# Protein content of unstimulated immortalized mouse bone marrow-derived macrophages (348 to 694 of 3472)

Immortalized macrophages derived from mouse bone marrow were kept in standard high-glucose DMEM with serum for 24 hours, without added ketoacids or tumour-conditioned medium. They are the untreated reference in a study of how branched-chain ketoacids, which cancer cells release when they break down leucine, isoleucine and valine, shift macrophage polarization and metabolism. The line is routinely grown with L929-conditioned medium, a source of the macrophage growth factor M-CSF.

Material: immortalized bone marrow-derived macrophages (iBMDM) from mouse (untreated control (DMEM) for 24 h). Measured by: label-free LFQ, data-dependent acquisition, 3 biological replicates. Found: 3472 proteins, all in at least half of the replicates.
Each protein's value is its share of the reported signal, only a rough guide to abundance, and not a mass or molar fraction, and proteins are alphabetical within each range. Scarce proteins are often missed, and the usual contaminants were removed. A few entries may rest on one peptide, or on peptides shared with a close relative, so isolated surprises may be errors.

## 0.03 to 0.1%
Acat1 [Q8QZT1]; Acod1 [P54987]; Actn4 [P57780]; Afg2a [Q3UMC0]; Aif1 [O70200]; Ak2 [Q9WTP6]; Anp32a [O35381]; Anp32b [Q9EST5]; Arpc3 [Q9JM76]; Ass1 [P16460]; Atic [Q9CWJ9]; Atp5mg [Q9CPQ8]; Atp5pf [P97450]; Atp6v1a [P50516]; Atp6v1d [P57746]; B2m [P01887]; Bax [Q07813]; Blvra [Q9CY64]; Bola2 [Q8BGS2]; Brk1 [Q91VR8]; Btf3 [Q64152]; C1qb [P14106]; Cct2 [P80314]; Cct3 [P80318]; Cct7 [P80313].
Cdc37 [Q61081]; Cdc42 [P60766]; Cdv3 [Q4VAA2]; Clic4 [Q9QYB1]; Cox4i1 [P19783]; Cox6a1 [P43024]; Csrp1 [P97315]; Ctsl [P06797]; Cyb5a [P56395]; Cybb [Q61093]; Dbnl [Q62418]; Dpy30 [Q99LT0]; Dstn [Q9R0P5]; Eif1 [P48024]; Eif3b [Q8JZQ9]; Eif4b [Q8BGD9]; Eif4g1 [Q6NZJ6]; Eif4h [Q9WUK2]; Eif6 [O55135]; Ewsr1 [Q61545]; Fbl [P35550]; Fcer1g [P20491]; Fkbp4 [P30416]; Fus [P56959]; G3bp1 [P97855].
G6pdx [Q00612]; Galnt2 [Q6PB93]; Gatd3 [Q9D172]; Gclm [O09172]; Gdi2 [Q61598]; Glrx3 [Q9CQM9]; Got2 [P05202]; Gsto1 [O09131]; Gusb [P12265]; H1-0 [P10922]; H2ax [P27661]; Hk3 [Q3TRM8]; Hnrnph1 [O35737]; Hsp90aa1 [P07901]; Hspa4 [Q61316]; Idh3b [Q91VA7]; Ifi204 [P0DOV2]; Ifi211 [P0DOV1]; Impdh2 [P24547]; Itgam [P05555]; Khsrp [Q3U0V1]; Lrp1 [Q91ZX7]; Lrrc25 [Q8K1T1]; Lrrc59 [Q922Q8]; Mapre1 [Q61166].
Marcks [P26645]; Marcksl1 [P28667]; Mbnl1 [Q9JKP5]; Mtap [Q9CQ65]; Naa50 [Q6PGB6]; Nampt [Q99KQ4]; Ncf2 [O70145]; Nme1 [P15532]; Npc2 [Q9Z0J0]; Nutf2 [P61971]; Ola1 [Q9CZ30]; Oxct1 [Q9D0K2]; Paics [Q9DCL9]; Pcbp2 [Q61990]; Pdcd6ip [Q9WU78]; Pds5b [Q4VA53]; Pdxk [Q8K183]; Phb1 [P67778]; Pls3 [Q99K51]; Ppp2r1a [Q76MZ3]; Psmc1 [P62192]; Psmc3 [O88685]; Rab7a [P51150]; Raly [Q64012]; Rbm8a [Q9CWZ3].
Rplp0 [P14869]; Rps24 [P62849]; Rps27 [Q6ZWU9]; Rsl1d1 [Q8BVY0]; Ruvbl2 [Q9WTM5]; S100a10 [P08207]; Saa3 [P04918]; Scp2 [P32020]; Septin7 [O55131]; Serbp1 [Q9CY58]; Shmt2 [Q9CZN7]; Smap [Q9R0P4]; Snd1 [Q78PY7]; Snrpc [Q62241]; Snrpd2 [P62317]; Snrpd3 [P62320]; Snrpg [P62309]; Snrpn [P63163]; Snx3 [O70492]; Sri [Q6P069]; Srsf1 [Q6PDM2]; Srsf2 [Q62093]; Ssb [P32067]; Sub1 [P11031]; Suclg1 [Q9WUM5].
Sumo2 [P61957]; Timm8a1 [Q9WVA2]; Tmpo [Q61033]; Tpt1 [P63028]; Tufm [Q8BFR5]; Twf1 [Q91YR1]; Txnrd2 [Q9JLT4]; Uap1l1 [Q3TW96]; Ube2n [P61089]; Ube2v2 [Q9D2M8]; Uqcrb [Q9D855]; Usp14 [Q9JMA1]; Vasp [P70460]; Ywhaq [P68254].

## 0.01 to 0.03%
Abi1 [Q8CBW3]; Acaa2 [Q8BWT1]; Acadl [P51174]; Acp1 [Q9D358]; Adgre1 [Q61549]; Adh5 [P28474]; Agfg1 [Q8K2K6]; Aifm1 [Q9Z0X1]; Aimp1 [P31230]; Akr1b8 [P45377]; Aldoc [P05063]; Als2 [Q920R0]; Apex1 [P28352]; Arg1 [Q61176]; Arrb2 [Q91YI4]; Asah1 [Q9WV54]; Atp5f1d [Q9D3D9]; Atp5mk [Q78IK2]; Atp6v1f [Q9D1K2]; Banf1 [O54962]; Basp1 [Q91XV3]; Btk [P35991]; C1qc [Q02105]; Caprin1 [Q60865]; Capza2 [P47754]; Cbfb [Q08024]; Cct4 [P80315]; Cct5 [P80316].
Celf2 [Q9Z0H4]; Chchd2 [Q9D1L0]; Chchd3 [Q9CRB9]; Chmp1b1 [Q99LU0]; Chmp4b [Q9D8B3]; Cltb [Q6IRU5]; Cmpk1 [Q9DBP5]; Cmpk2 [Q3U5Q7]; Cnpy2 [Q9QXT0]; Cnpy3 [Q9DAU1]; Creg1 [O88668]; Cst3 [P21460]; Dctn2 [Q99KJ8]; Ddx17 [Q501J6]; Ddx21 [Q9JIK5]; Ddx3x [Q62167]; Dlat [Q8BMF4]; Dlst [Q9D2G2]; Dnajc8 [Q6NZB0]; Dusp3 [Q9D7X3]; Dynlrb1 [P62627]; Echs1 [Q8BH95]; Ehd1 [Q9WVK4]; Eif1ax [Q8BMJ3]; Eif3a [P23116]; Eif3c [Q8R1B4]; Eif3d [O70194]; Eprs1 [Q8CGC7].
Eral1 [Q9CZU4]; Esr1 [P19785]; Farsb [Q9WUA2]; Fasn [P19096]; Fen1 [P39749]; Fermt3 [Q8K1B8]; Fh [P97807]; Fkbp3 [Q62446]; Fubp1 [Q91WJ8]; Fubp3 [Q3TIX6]; Gart [Q64737]; Glo1 [Q9CPU0]; Gmfg [Q9ERL7]; Gnb1 [P62874]; Grb2 [Q60631]; Grpel1 [Q99LP6]; H2-K1 [P01901]; H2bc4 [Q6ZWY9]; Hadha [Q8BMS1]; Hadhb [Q99JY0]; Hdgf [P51859]; Hexa [P29416]; Hexb [P20060]; Hmga1 [P17095]; Hmox1 [P14901]; Hmox2 [O70252]; Hnrnpdl [Q9Z130]; Hnrnpul2 [Q00PI9].
Hsd17b4 [P51660]; Idh2 [P54071]; Idh3a [Q9D6R2]; Immt [Q8CAQ8]; Inca1 [Q6PKN7]; Inpp5d [Q9ES52]; Itgb2 [P11835]; Kgd4 [Q9CQX8]; Kif5b [Q61768]; Kpnb1 [P70168]; Lactb [Q9EP89]; Lap3 [Q9CPY7]; Limd2 [Q8BGB5]; Lmnb1 [P14733]; Lrpap1 [P55302]; Lsp1 [P19973]; Man2b2 [O54782]; Map4 [P27546]; Mapk3 [Q63844]; Mpeg1 [A1L314]; Mtdh [Q80WJ7]; Mthfd1 [Q922D8]; Mvp [Q9EQK5]; Mydgf [Q9CPT4]; Myl12b [Q3THE2]; Myo1e [E9Q634]; Naa12 [Q9CQX6]; Nans [Q99J77].
Nars1 [Q8BP47]; Ndrg1 [Q62433]; Ndufa2 [Q9CQ75]; Nolc1 [E9Q5C9]; Nop56 [Q9D6Z1]; Nt5c [Q9JM14]; Nudt5 [Q9JKX6]; Olfr160 [Q8VGE3]; Pak2 [Q8CIN4]; Pdcd5 [P56812]; Pdha1 [P35486]; Pebp1 [P70296]; Phb2 [O35129]; Picalm [Q7M6Y3]; Pin4 [Q9CWW6]; Pitpna [P53810]; Plek [Q9JHK5]; Plin3 [Q9DBG5]; Plpbp [Q9Z2Y8]; Polr2f [P61219]; Ppp1r14b [Q62084]; Prkar1a [Q9DBC7]; Prkcsh [O08795]; Psma2 [P49722]; Psma4 [Q9R1P0]; Psmb10 [O35955]; Psmb7 [P70195]; Psmc4 [P54775].
Psmc5 [P62196]; Psmd4 [O35226]; Psmd6 [Q99JI4]; Psme2 [P97372]; Ptbp1 [P17225]; Ptgr3 [Q8BGC4]; Ptprc [P06800]; Pycr2 [Q922Q4]; Qdpr [Q8BVI4]; Qki [Q9QYS9]; Rab11fip5 [Q8R361]; Rack1 [P68040]; Rangap1 [P46061]; Rars1 [Q9D0I9]; Rbm14 [Q8C2Q3]; Rcc2 [Q8BK67]; Rpl22l1 [Q9D7S7]; Rpn1 [Q91YQ5]; Rrbp1 [Q99PL5]; Rtcb [Q99LF4]; Rtn3 [Q9ES97]; Rtn4 [Q99P72]; Ruvbl1 [P60122]; S100a11 [P50543]; Samhd1 [Q60710]; Sarnp [Q9D1J3]; Sdcbp [O08992]; Sdf2l1 [Q9ESP1].
Sdha [Q8K2B3]; Sf1 [Q64213]; Sgpl1 [Q8R0X7]; Sgta [Q8BJU0]; Sh3d21 [Q7TSG5]; Sh3gl1 [Q62419]; Sirpa [P97797]; Skap2 [Q3UND0]; Slirp [Q9D8T7]; Snrpf [P62307]; Snu13 [Q9D0T1]; Snx1 [Q9WV80]; Srm [Q64674]; Srsf6 [Q3TWW8]; Tardbp [Q921F2]; Tcea1 [P10711]; Tcp1 [P11983]; Tfg [Q9Z1A1]; Tfrc [Q62351]; Thrap3 [Q569Z6]; Timm13 [P62075]; Tmod3 [Q9JHJ0]; Tomm34 [Q9CYG7]; Tpd52l2 [Q9CYZ2]; Tpp2 [Q64514]; Trim28 [Q62318]; Tubb2a [Q7TMM9]; Txndc5 [Q91W90].
U2af1 [Q9D883]; Uba1 [Q02053]; Ube2d3 [P61079]; Ube2m [P61082]; Ubqln1 [Q8R317]; Uqcrfs1 [Q9CR68]; Uqcrh [P99028]; Uqcrq [Q9CQ69]; Utp20 [Q5XG71]; Vps4b [P46467]; Wasf2 [Q8BH43]; Zyx [Q62523].